**polA (DNA polymerase I) in Staphylococcus aureus [A0A0H2XGR4]**

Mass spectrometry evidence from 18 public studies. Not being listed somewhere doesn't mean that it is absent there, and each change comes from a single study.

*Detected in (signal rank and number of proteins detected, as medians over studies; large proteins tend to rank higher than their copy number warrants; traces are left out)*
- cultured cells | no. 360 of 1300 (17 studies, middle half 250 to 510)

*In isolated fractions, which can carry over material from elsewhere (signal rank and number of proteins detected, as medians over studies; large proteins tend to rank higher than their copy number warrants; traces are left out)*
- cultured cells, cytoplasm | no. 200 of 730 (1 study)

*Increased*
- Staphylococcus aureus USA300 Lac (JE2) cells; 6 µM L15 (5 h) vs DMSO: 2.1x (n=4)
- Staphylococcus aureus JE2 (MRSA) cultures grown on agar; growth on bovine serum vs growth on BHI: 1.6x (n=5)
- Staphylococcus aureus JE2 (MRSA) cultures grown on agar; growth in milk vs growth on BHI: 1.9x (n=5)

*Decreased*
- secreted proteins from Staphylococcus aureus USA300 LAC cultures grown in TSB; 6 h vs 3 h of growth: 2x (n=4)
- secreted proteins from Staphylococcus aureus USA300 LAC cultures grown in TSB; 16 h vs 3 h of growth: 3.3x (n=4)

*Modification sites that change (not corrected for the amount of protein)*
- S222 phosphorylation (Q2FXN9): Staphylococcus aureus NCTC 8325 cells; acidic pH 5.5 vs pH 7.4, wild type: 1.8x lower (n=4)